Title: Bacteroides thetaiotaomicron BT_3334 – Two-component system sensor histidine kinase/response regulator, hybrid (One-component system) [Q8A2H1]

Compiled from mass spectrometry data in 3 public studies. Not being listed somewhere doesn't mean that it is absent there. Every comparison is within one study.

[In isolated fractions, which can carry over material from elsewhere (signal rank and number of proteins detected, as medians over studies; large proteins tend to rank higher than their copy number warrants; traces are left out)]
cultured cells, membranes — no. 890 of 3200 (1 study)

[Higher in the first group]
Bacteroides thetaiotaomicron VPI-5482 cultures in minimal medium; mucin vs glucose as sole carbon source: 2.2-fold (n=3)
Bacteroides thetaiotaomicron VPI-5482 cultures in minimal medium; soy protein vs glucose as sole carbon source: 2-fold (n=3)
whole cells of Bacteroides thetaiotaomicron VPI-5482; BT1221 (G6PDH) deletion vs wild type: 1.5-fold (n=6)
whole cells of Bacteroides thetaiotaomicron VPI-5482; rokA (glucokinase) deletion vs wild type: 1.6-fold (n=5)
whole cells of Bacteroides thetaiotaomicron VPI-5482; rokA deletion in ppGpp0 background vs ppGpp0 alone: 1.7-fold (n=6)